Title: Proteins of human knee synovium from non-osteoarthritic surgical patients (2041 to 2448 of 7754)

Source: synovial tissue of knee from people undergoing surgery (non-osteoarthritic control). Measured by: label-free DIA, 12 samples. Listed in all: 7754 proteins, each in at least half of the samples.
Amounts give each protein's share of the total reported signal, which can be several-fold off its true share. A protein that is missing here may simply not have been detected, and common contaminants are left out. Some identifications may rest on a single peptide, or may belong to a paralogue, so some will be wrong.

Gene,Protein name,Share (ppm),Detected in
PRRX1,Paired mesoderm homeobox protein 1,62,12/12
SEC24D,Protein transport protein Sec24D,62,12/12
DRAP1,Dr1-associated corepressor,62,12/12
JAGN1,Protein jagunal homolog 1,62,12/12
FAF2,FAS-associated factor 2,62,12/12
FNTA,Protein farnesyltransferase/geranylgeranyltransferase type-1 subunit alpha,62,12/12
MCU,"Calcium uniporter protein, mitochondrial",61,12/12
SNTB1,Beta-1-syntrophin,61,12/12
STK24,Serine/threonine-protein kinase 24,61,12/12
RTRAF,"RNA transcription, translation and transport factor protein",61,12/12
MICU1,"Calcium uptake protein 1, mitochondrial",61,12/12
BICC1,Protein bicaudal C homolog 1,61,9/12
SRSF6,Serine/arginine-rich splicing factor 6,61,12/12
PDGFRB,Platelet-derived growth factor receptor beta,61,12/12
ATP6V1C1,V-type proton ATPase subunit C 1,61,12/12
PTDSS1,Phosphatidylserine synthase 1,61,12/12
IGKV1D-13/IGKV1-13,Immunoglobulin kappa variable 1D-13,61,10/12
ARPC1A,Actin-related protein 2/3 complex subunit 1A,61,12/12
RHOC,Rho-related GTP-binding protein RhoC,61,8/12
DIAPH1,Protein diaphanous homolog 1,61,12/12
IARS1,"Isoleucine--tRNA ligase, cytoplasmic",60,12/12
TSPAN15,Tetraspanin-15,60,12/12
ACTR1B,Beta-centractin,60,12/12
IGFBP3,Insulin-like growth factor-binding protein 3,60,12/12
STAT5A,Signal transducer and activator of transcription 5A,60,12/12
GSPT1,Eukaryotic peptide chain release factor GTP-binding subunit ERF3A,60,12/12
ADH1C,Alcohol dehydrogenase 1C,60,11/12
PXDN,Peroxidasin homolog,60,12/12
ADAM10,Disintegrin and metalloproteinase domain-containing protein 10,60,12/12
PGGT1B,Geranylgeranyl transferase type-1 subunit beta,60,12/12
THUMPD1,THUMP domain-containing protein 1,60,12/12
SPTA1,"Spectrin alpha chain, erythrocytic 1",60,11/12
CTSC,Dipeptidyl peptidase 1,60,12/12
WASHC3,WASH complex subunit 3,60,12/12
PVR,Poliovirus receptor,60,12/12
VWA5A,von Willebrand factor A domain-containing protein 5A,60,12/12
DMAC2L,"ATP synthase subunit s, mitochondrial",60,12/12
SMOC1,SPARC-related modular calcium-binding protein 1,60,12/12
PSMD9,26S proteasome non-ATPase regulatory subunit 9,60,12/12
ZNF22,Zinc finger protein 22,60,11/12
ATP6V1H,V-type proton ATPase subunit H,60,12/12
HEBP1,Heme-binding protein 1,60,12/12
KRTCAP2,Dolichyl-diphosphooligosaccharide--protein glycosyltransferase subunit KCP2,60,12/12
ABHD5,1-acylglycerol-3-phosphate O-acyltransferase ABHD5,60,12/12
EFTUD2,116 kDa U5 small nuclear ribonucleoprotein component,60,12/12
COMMD2,COMM domain-containing protein 2,60,12/12
SRP54,Signal recognition particle subunit SRP54,60,12/12
GUK1,Guanylate kinase,60,12/12
ALYREF,THO complex subunit 4,60,12/12
MT-ND5,NADH-ubiquinone oxidoreductase chain 5,59,12/12
NCF4,Neutrophil cytosol factor 4,59,12/12
SARNP,SAP domain-containing ribonucleoprotein,59,12/12
ACBD3,Golgi resident protein GCP60,59,12/12
PLN,Phospholamban,59,10/12
PLAC9,Placenta-specific protein 9,59,11/12
GABARAP,Gamma-aminobutyric acid receptor-associated protein,59,12/12
PRPS2,Ribose-phosphate pyrophosphokinase 2,59,12/12
DRG2,Developmentally-regulated GTP-binding protein 2,59,12/12
ETF1,Eukaryotic peptide chain release factor subunit 1,59,12/12
SULT1A3/SULT1A4,Sulfotransferase 1A3,59,12/12
NDUFA10,"NADH dehydrogenase [ubiquinone] 1 alpha subcomplex subunit 10, mitochondrial",59,12/12
HSPA12A,Heat shock 70 kDa protein 12A,59,12/12
API5,Apoptosis inhibitor 5,59,12/12
AP1G1,AP-1 complex subunit gamma-1,59,12/12
HTATIP2,Protein HTATIP2,59,12/12
SCFD1,Sec1 family domain-containing protein 1,59,12/12
SEC23IP,SEC23-interacting protein,59,12/12
CUL5,Cullin-5,59,12/12
BRK1,Protein BRICK1,59,12/12
TIAL1,Nucleolysin TIAR,59,12/12
LAIR1,Leukocyte-associated immunoglobulin-like receptor 1,59,12/12
RDH11,Retinol dehydrogenase 11,58,12/12
SWAP70,Switch-associated protein 70,58,12/12
C2orf49,Ashwin,58,10/12
TM9SF3,Transmembrane 9 superfamily member 3,58,12/12
SRPX,Sushi repeat-containing protein SRPX,58,12/12
FETUB,Fetuin-B,58,12/12
UBTF,Nucleolar transcription factor 1,58,12/12
PTPN11,Tyrosine-protein phosphatase non-receptor type 11,58,12/12
MYLK,"Myosin light chain kinase, smooth muscle",58,12/12
ROCK2,Rho-associated protein kinase 2,58,12/12
XPA,DNA repair protein complementing XP-A cells,58,7/12
TBC1D7,TBC1 domain family member 7,58,9/12
LIMS1,LIM and senescent cell antigen-like-containing domain protein 1,58,12/12
GNA13,Guanine nucleotide-binding protein subunit alpha-13,58,12/12
PCYT1A,Choline-phosphate cytidylyltransferase A,58,12/12
ENTPD1,Ectonucleoside triphosphate diphosphohydrolase 1,58,12/12
SEPTIN10,Septin-10,58,12/12
DCTN2,Dynactin subunit 2,58,12/12
SCP2,Sterol carrier protein 2,58,12/12
LIN7A,Protein lin-7 homolog A,58,9/12
BROX,BRO1 domain-containing protein BROX,58,12/12
CD93,Complement component C1q receptor,58,12/12
PODXL,Podocalyxin,58,12/12
PCCA,"Propionyl-CoA carboxylase alpha chain, mitochondrial",58,12/12
RETREG2,Reticulophagy regulator 2,57,12/12
PITHD1,PITH domain-containing protein 1,57,12/12
MCEE,"Methylmalonyl-CoA epimerase, mitochondrial",57,12/12
MPC2,Mitochondrial pyruvate carrier 2,57,12/12
CSNK2A1,Casein kinase II subunit alpha,57,12/12
DHRS1,Dehydrogenase/reductase SDR family member 1,57,12/12
TMEM126A,Transmembrane protein 126A,57,12/12
ITGAM,Integrin alpha-M,57,12/12
VPS4B,Vacuolar protein sorting-associated protein 4B,57,12/12
STK3,Serine/threonine-protein kinase 3,57,12/12
TKFC,Triokinase/FMN cyclase,57,12/12
PHAF1,Phagosome assembly factor 1,57,12/12
TBXAS1,Thromboxane-A synthase,57,12/12
SERBP1,SERPINE1 mRNA-binding protein 1,57,12/12
CCDC6,Coiled-coil domain-containing protein 6,57,12/12
NCEH1,Neutral cholesterol ester hydrolase 1,57,12/12
CD46,Membrane cofactor protein,56,12/12
GIMAP5,GTPase IMAP family member 5,56,12/12
ERGIC3,Endoplasmic reticulum-Golgi intermediate compartment protein 3,56,12/12
UCHL3,Ubiquitin carboxyl-terminal hydrolase isozyme L3,56,12/12
TP53I11,Tumor protein p53-inducible protein 11,56,12/12
CLINT1,Clathrin interactor 1,56,12/12
SMIM15,Small integral membrane protein 15,56,10/12
POGLUT1,Protein O-glucosyltransferase 1,56,12/12
PGLYRP2,N-acetylmuramoyl-L-alanine amidase,56,12/12
EPB41L3,Band 4.1-like protein 3,56,12/12
DNPEP,Aspartyl aminopeptidase,56,12/12
SF1,Splicing factor 1,56,12/12
PRXL2B,Prostamide/prostaglandin F synthase,56,12/12
DPAGT1,UDP-N-acetylglucosamine--dolichyl-phosphate N-acetylglucosaminephosphotransferase,56,12/12
SPRYD4,SPRY domain-containing protein 4,56,12/12
APOL1,Apolipoprotein L1,56,12/12
LYPLAL1,Lysophospholipase-like protein 1,56,12/12
COL4A2,Collagen alpha-2(IV) chain,56,12/12
RPA2,Replication protein A 32 kDa subunit,56,12/12
KDSR,3-ketodihydrosphingosine reductase,56,12/12
MAP2K1,Dual specificity mitogen-activated protein kinase kinase 1,56,12/12
ECHDC3,"Enoyl-CoA hydratase domain-containing protein 3, mitochondrial",55,11/12
VPS35L,VPS35 endosomal protein-sorting factor-like,55,12/12
ACAD8,"Isobutyryl-CoA dehydrogenase, mitochondrial",55,12/12
AMOTL1,Angiomotin-like protein 1,55,8/12
THOC7,THO complex subunit 7,55,11/12
NDUFA13,NADH dehydrogenase [ubiquinone] 1 alpha subcomplex subunit 13,55,12/12
LRRC47,Leucine-rich repeat-containing protein 47,55,12/12
PRPS1,Ribose-phosphate pyrophosphokinase 1,55,12/12
KRAS,GTPase KRas,55,12/12
PTGES2,Prostaglandin E synthase 2,55,12/12
GLTP,Glycolipid transfer protein,55,12/12
IGLV2-11,Immunoglobulin lambda variable 2-11,55,12/12
PPA2,"Inorganic pyrophosphatase 2, mitochondrial",55,12/12
CDK14,Cyclin-dependent kinase 14,55,12/12
NDRG2,Protein NDRG2,55,12/12
ANK1,Ankyrin-1,54,12/12
CARM1,Histone-arginine methyltransferase CARM1,54,12/12
PLOD1,"Procollagen-lysine,2-oxoglutarate 5-dioxygenase 1",54,12/12
CHMP4B,Charged multivesicular body protein 4b,54,12/12
SSRP1,FACT complex subunit SSRP1,54,12/12
F13B,Coagulation factor XIII B chain,54,12/12
PTPRC,Receptor-type tyrosine-protein phosphatase C,54,12/12
ZMYM2,Zinc finger MYM-type protein 2,54,10/12
MAPT,Microtubule-associated protein tau,54,10/12
RMDN1,Regulator of microtubule dynamics protein 1,54,12/12
YIPF4,Protein YIPF4,54,12/12
JAM3,Junctional adhesion molecule C,54,12/12
FLII,Protein flightless-1 homolog,54,12/12
LPCAT3,Lysophospholipid acyltransferase 5,54,12/12
ERC1,ELKS/Rab6-interacting/CAST family member 1,54,12/12
IMPA1,Inositol monophosphatase 1,54,12/12
EMC4,ER membrane protein complex subunit 4,54,12/12
GIMAP7,GTPase IMAP family member 7,54,12/12
PAMR1,Inactive serine protease PAMR1,54,12/12
VASN,Vasorin,54,12/12
AP1S2,AP-1 complex subunit sigma-2,54,12/12
SRP68,Signal recognition particle subunit SRP68,54,12/12
NASP,Nuclear autoantigenic sperm protein,54,12/12
ITIH3,Inter-alpha-trypsin inhibitor heavy chain H3,54,12/12
SCAMP3,Secretory carrier-associated membrane protein 3,54,12/12
FCGR3A,Low affinity immunoglobulin gamma Fc region receptor III-A,54,12/12
LONP1,"Lon protease homolog, mitochondrial",54,12/12
COL5A1,Collagen alpha-1(V) chain,54,12/12
RAB4A,Ras-related protein Rab-4A,54,12/12
SRRT,Serrate RNA effector molecule homolog,54,12/12
BPNT2,"Golgi-resident adenosine 3',5'-bisphosphate 3'-phosphatase",53,12/12
ITGA6,Integrin alpha-6,53,12/12
AAGAB,Alpha- and gamma-adaptin-binding protein p34,53,10/12
PRPF8,Pre-mRNA-processing-splicing factor 8,53,12/12
RUFY1,RUN and FYVE domain-containing protein 1,53,12/12
IGHV1-18,Immunoglobulin heavy variable 1-18,53,12/12
COMMD5,COMM domain-containing protein 5,53,12/12
CSAD,Cysteine sulfinic acid decarboxylase,53,11/12
LILRB5,Leukocyte immunoglobulin-like receptor subfamily B member 5,53,12/12
UBA6,Ubiquitin-like modifier-activating enzyme 6,53,12/12
AGFG1,Arf-GAP domain and FG repeat-containing protein 1,53,12/12
BNIP1,Vesicle transport protein SEC20,53,12/12
SLC43A3,Equilibrative nucleobase transporter 1,53,12/12
VPS13C,Intermembrane lipid transfer protein VPS13C,53,12/12
FHL3,Four and a half LIM domains protein 3,53,12/12
KHSRP,Far upstream element-binding protein 2,53,12/12
FBLN7,Fibulin-7,53,12/12
YIF1A,Protein YIF1A,53,12/12
TOM1,Target of Myb1 membrane trafficking protein,53,12/12
PRKAA1,5'-AMP-activated protein kinase catalytic subunit alpha-1,53,12/12
TUB,Tubby protein homolog,53,9/12
ATAD3A,ATPase family AAA domain-containing protein 3A,53,12/12
TNFAIP2,Tumor necrosis factor alpha-induced protein 2,53,12/12
OPA1,"Dynamin-like GTPase OPA1, mitochondrial",53,12/12
CDKN2C,Cyclin-dependent kinase 4 inhibitor C,53,12/12
GPD2,"Glycerol-3-phosphate dehydrogenase, mitochondrial",53,12/12
CPSF7,Cleavage and polyadenylation specificity factor subunit 7,53,12/12
GLRX3,Glutaredoxin-3,53,12/12
SLFN5,Schlafen family member 5,53,12/12
TCEA1,Transcription elongation factor A protein 1,53,12/12
ACSS2,"Acetyl-coenzyme A synthetase, cytoplasmic",53,12/12
AIDA,"Axin interactor, dorsalization-associated protein",53,12/12
IFT25,Intraflagellar transport protein 25 homolog,52,12/12
LUC7L,Putative RNA-binding protein Luc7-like 1,52,12/12
PON2,Serum paraoxonase/arylesterase 2,52,12/12
WASHC4,WASH complex subunit 4,52,12/12
PREP,Prolyl endopeptidase,52,12/12
DNAJC10,DnaJ homolog subfamily C member 10,52,12/12
TRIM47,E3 ubiquitin-protein ligase TRIM47,52,12/12
ALG11,"GDP-Man:Man(3)GlcNAc(2)-PP-Dol alpha-1,2-mannosyltransferase",52,12/12
MNDA,Myeloid cell nuclear differentiation antigen,52,12/12
ATP1B1,Sodium/potassium-transporting ATPase subunit beta-1,52,12/12
ATP6V0D1,V-type proton ATPase subunit d 1,52,12/12
PRPF19,Pre-mRNA-processing factor 19,52,12/12
GMPPA,Mannose-1-phosphate guanylyltransferase regulatory subunit alpha,52,12/12
ANKRD2,Ankyrin repeat domain-containing protein 2,52,6/12
MICOS13,MICOS complex subunit MIC13,52,12/12
DHRS13,Dehydrogenase/reductase SDR family member 13,52,7/12
FTL,Ferritin light chain,52,12/12
OPTN,Optineurin,52,12/12
PPP3CB,Serine/threonine-protein phosphatase 2B catalytic subunit beta isoform,52,12/12
C4BPB,C4b-binding protein beta chain,52,12/12
RDH5,Retinol dehydrogenase 5,52,10/12
KTN1,Kinectin,52,12/12
COMMD7,COMM domain-containing protein 7,51,12/12
MTA2,Metastasis-associated protein MTA2,51,12/12
IGHV3-23,Immunoglobulin heavy variable 3-23,51,7/12
CCR1,C-C chemokine receptor type 1,51,12/12
MOB1A,MOB kinase activator 1A,51,12/12
TMED4,Transmembrane emp24 domain-containing protein 4,51,12/12
LOXL3,Lysyl oxidase homolog 3,51,10/12
SF3A3,Splicing factor 3A subunit 3,51,12/12
CTSA,Lysosomal protective protein,51,12/12
FAM120A,Constitutive coactivator of PPAR-gamma-like protein 1,51,12/12
OLFM1,Noelin,51,11/12
DCUN1D1,DCN1-like protein 1,51,12/12
BNIP2,BCL2/adenovirus E1B 19 kDa protein-interacting protein 2,51,12/12
DDRGK1,DDRGK domain-containing protein 1,51,12/12
PPP5C,Serine/threonine-protein phosphatase 5,51,12/12
IPO7,Importin-7,51,12/12
PSMD10,26S proteasome non-ATPase regulatory subunit 10,51,12/12
IFITM3,Interferon-induced transmembrane protein 3,51,12/12
ENDOD1,Endonuclease domain-containing 1 protein,51,12/12
RTN2,Reticulon-2,51,12/12
STAT6,Signal transducer and activator of transcription 6,51,12/12
ZNF207,BUB3-interacting and GLEBS motif-containing protein ZNF207,51,12/12
ALDH4A1,"Delta-1-pyrroline-5-carboxylate dehydrogenase, mitochondrial",51,12/12
CMKLR1,Chemerin-like receptor 1,51,12/12
GLUL,Glutamine synthetase,51,12/12
SLC16A1,Monocarboxylate transporter 1,50,12/12
PPP1R12B,Protein phosphatase 1 regulatory subunit 12B,50,11/12
SSBP2/SSBP3,Single-stranded DNA-binding protein 2,50,6/12
MRPL3,Large ribosomal subunit protein uL3m,50,12/12
TOMM40,Mitochondrial import receptor subunit TOM40 homolog,50,12/12
IMPDH2,Inosine-5'-monophosphate dehydrogenase 2,50,12/12
APOBEC3C,DNA dC->dU-editing enzyme APOBEC-3C,50,9/12
COMMD3,COMM domain-containing protein 3,50,12/12
KDELR2,ER lumen protein-retaining receptor 2,50,12/12
LMAN2L,VIP36-like protein,50,12/12
FKBP7,Peptidyl-prolyl cis-trans isomerase FKBP7,50,12/12
UFC1,Ubiquitin-fold modifier-conjugating enzyme 1,50,12/12
PAXX,Protein PAXX,50,12/12
TRAP1,"Heat shock protein 75 kDa, mitochondrial",50,12/12
SLC37A4,Glucose-6-phosphate exchanger SLC37A4,50,12/12
SF3B6,Splicing factor 3B subunit 6,50,12/12
SCIN,Scinderin,50,12/12
RABIF,Guanine nucleotide exchange factor MSS4,50,10/12
SLC27A3,Long-chain fatty acid transport protein 3,50,12/12
EDIL3,EGF-like repeat and discoidin I-like domain-containing protein 3,50,10/12
GCDH,"Glutaryl-CoA dehydrogenase, mitochondrial",50,12/12
SRM,Spermidine synthase,50,12/12
BCAT2,"Branched-chain-amino-acid aminotransferase, mitochondrial",50,12/12
SRPRA,Signal recognition particle receptor subunit alpha,50,12/12
GNPNAT1,Glucosamine 6-phosphate N-acetyltransferase,50,12/12
TIPRL,TIP41-like protein,50,12/12
USP9X,Ubiquitin carboxyl-terminal hydrolase 9X,50,12/12
IGHV1-2,Immunoglobulin heavy variable 1-2,50,11/12
CALM1/CALM2/CALM3,Calmodulin-1,50,12/12
APPL2,DCC-interacting protein 13-beta,50,12/12
SLC25A12,"Electrogenic aspartate/glutamate antiporter SLC25A12, mitochondrial",50,12/12
ECM2,Extracellular matrix protein 2,50,12/12
GCHFR,GTP cyclohydrolase 1 feedback regulatory protein,50,12/12
VCAM1,Vascular cell adhesion protein 1,50,12/12
RAB31,Ras-related protein Rab-31,49,12/12
GIMAP1,GTPase IMAP family member 1,49,12/12
DDX6,Probable ATP-dependent RNA helicase DDX6,49,12/12
NCF2,Neutrophil cytosol factor 2,49,12/12
ETHE1,"Persulfide dioxygenase ETHE1, mitochondrial",49,12/12
TRIM72,Tripartite motif-containing protein 72,49,8/12
SPI1,Transcription factor PU.1,49,11/12
COPZ2,Coatomer subunit zeta-2,49,12/12
VSIG4,V-set and immunoglobulin domain-containing protein 4,49,12/12
CLEC11A,C-type lectin domain family 11 member A,49,8/12
NOMO1,BOS complex subunit NOMO1,49,12/12
UNC45A,Protein unc-45 homolog A,49,12/12
PECR,Peroxisomal trans-2-enoyl-CoA reductase,49,12/12
QRICH1,Transcriptional regulator QRICH1,49,12/12
HTRA3,Serine protease HTRA3,49,12/12
ANKH,Mineralization regulator ANKH,49,12/12
TTLL12,Tubulin--tyrosine ligase-like protein 12,49,12/12
GSTT2/GSTT2B,Glutathione S-transferase theta-2,49,11/12
NFIC,Nuclear factor 1 C-type,49,12/12
DAG1,Dystroglycan 1,49,12/12
MPP2,MAGUK p55 subfamily member 2,49,10/12
DHRS7B,Dehydrogenase/reductase SDR family member 7B,49,12/12
WDR91,WD repeat-containing protein 91,49,12/12
OAS3,2'-5'-oligoadenylate synthase 3,49,12/12
LAMTOR1,Ragulator complex protein LAMTOR1,48,12/12
MPV17,Mitochondrial inner membrane protein Mpv17,48,11/12
PAPSS2,Bifunctional 3'-phosphoadenosine 5'-phosphosulfate synthase 2,48,12/12
ROCK1,Rho-associated protein kinase 1,48,12/12
VAMP7,Vesicle-associated membrane protein 7,48,12/12
TMED1,Transmembrane emp24 domain-containing protein 1,48,12/12
ICAM2,Intercellular adhesion molecule 2,48,12/12
LRRFIP1,Leucine-rich repeat flightless-interacting protein 1,48,12/12
MMP19,Matrix metalloproteinase-19,48,11/12
SEC62,Translocation protein SEC62,48,12/12
OPA3,Optic atrophy 3 protein,48,12/12
RAB8B,Ras-related protein Rab-8B,48,12/12
PPM1B,Protein phosphatase 1B,48,12/12
PDE6D,"Retinal rod rhodopsin-sensitive cGMP 3',5'-cyclic phosphodiesterase subunit delta",48,12/12
HAGH,"Hydroxyacylglutathione hydrolase, mitochondrial",48,12/12
MAP1S,Microtubule-associated protein 1S,48,12/12
DCTD,Deoxycytidylate deaminase,48,12/12
MRPL58,Large ribosomal subunit protein mL62,48,12/12
TP53I3,Quinone oxidoreductase PIG3,48,12/12
PABPN1,Polyadenylate-binding protein 2,48,12/12
PIN4,Peptidyl-prolyl cis-trans isomerase NIMA-interacting 4,48,12/12
WFS1,Wolframin,48,12/12
MTX1,Metaxin-1,48,12/12
CERS2,Ceramide synthase 2,48,12/12
IL33,Interleukin-33,48,10/12
AOX1,Aldehyde oxidase,48,11/12
GGCT,Gamma-glutamylcyclotransferase,48,12/12
CUL3,Cullin-3,48,12/12
SFXN1,Sideroflexin-1,48,12/12
SLC29A1,Equilibrative nucleoside transporter 1,47,12/12
COX20,"Cytochrome c oxidase assembly protein COX20, mitochondrial",47,12/12
TMCO1,Calcium load-activated calcium channel,47,12/12
ARPIN,Arpin,47,12/12
GRPEL1,"GrpE protein homolog 1, mitochondrial",47,12/12
SMPD4,Sphingomyelin phosphodiesterase 4,47,12/12
NTMT1,N-terminal Xaa-Pro-Lys N-methyltransferase 1,47,12/12
G3BP1,Ras GTPase-activating protein-binding protein 1,47,12/12
F9,Coagulation factor IX,47,12/12
AIMP1,Aminoacyl tRNA synthase complex-interacting multifunctional protein 1,47,12/12
SDC3,Syndecan-3,47,11/12
YARS1,"Tyrosine--tRNA ligase, cytoplasmic",47,12/12
RAB33B,Ras-related protein Rab-33B,47,12/12
TMX3,Protein disulfide-isomerase TMX3,47,12/12
CSNK1A1,Casein kinase I isoform alpha,47,12/12
SRSF10,Serine/arginine-rich splicing factor 10,47,12/12
KDELR3,ER lumen protein-retaining receptor 3,47,12/12
CTNNBL1,Beta-catenin-like protein 1,47,12/12
SF3A1,Splicing factor 3A subunit 1,47,12/12
NES,Nestin,47,12/12
MOCS2,Molybdopterin synthase catalytic subunit,47,12/12
ACTL6A,Actin-like protein 6A,46,12/12
AHNAK2,Protein AHNAK2,46,12/12
NDUFAF5,"Arginine-hydroxylase NDUFAF5, mitochondrial",46,12/12
IL18,Interleukin-18,46,12/12
EIF3F,Eukaryotic translation initiation factor 3 subunit F,46,12/12
CA5B,"Carbonic anhydrase 5B, mitochondrial",46,12/12
CSNK2B,Casein kinase II subunit beta,46,12/12
PDLIM7,PDZ and LIM domain protein 7,46,12/12
GPC6,Glypican-6,46,12/12
DDX19A,ATP-dependent RNA helicase DDX19A,46,12/12
GNAI1,Guanine nucleotide-binding protein G(i) subunit alpha-1,46,12/12
MYG1,MYG1 exonuclease,46,12/12
PUDP,Pseudouridine-5'-phosphatase,46,11/12
CAB39L,Calcium-binding protein 39-like,46,12/12
GIGYF1,GRB10-interacting GYF protein 1,46,10/12
ACACB,Acetyl-CoA carboxylase 2,46,12/12
SGCE,Epsilon-sarcoglycan,46,12/12
CLPP,"ATP-dependent Clp protease proteolytic subunit, mitochondrial",46,12/12
GMPPB,Mannose-1-phosphate guanylyltransferase catalytic subunit beta,46,12/12
NCF1,Neutrophil cytosol factor 1,46,12/12
CLPTM1L,Lipid scramblase CLPTM1L,46,12/12
RAB2B,Ras-related protein Rab-2B,46,12/12
ALG6,"Dolichyl pyrophosphate Man9GlcNAc2 alpha-1,3-glucosyltransferase",46,12/12
FUBP1,Far upstream element-binding protein 1,46,12/12
FARSA,Phenylalanine--tRNA ligase alpha subunit,46,12/12
IFT70A,Intraflagellar transport protein 70A,45,12/12
PPP2R5D,Serine/threonine-protein phosphatase 2A 56 kDa regulatory subunit delta isoform,45,12/12
PPME1,Protein phosphatase methylesterase 1,45,12/12
OS9,Protein OS-9,45,12/12
OAT,"Ornithine aminotransferase, mitochondrial",45,12/12
FERRY3,Ferry endosomal RAB5 effector complex subunit 3,45,12/12
DKC1,H/ACA ribonucleoprotein complex subunit DKC1,45,12/12
IGF2BP3,Insulin-like growth factor 2 mRNA-binding protein 3,45,8/12
RAB35,Ras-related protein Rab-35,45,12/12
TBC1D17,TBC1 domain family member 17,45,12/12
MMP1,Interstitial collagenase,45,9/12
NCSTN,Nicastrin,45,12/12
FCN3,Ficolin-3,45,12/12
XPNPEP1,Xaa-Pro aminopeptidase 1,45,12/12
HSDL2,Hydroxysteroid dehydrogenase-like protein 2,45,12/12
SF3B1,Splicing factor 3B subunit 1,45,12/12
VPS16,Vacuolar protein sorting-associated protein 16 homolog,45,12/12
APOM,Apolipoprotein M,45,12/12
DCTN5,Dynactin subunit 5,45,12/12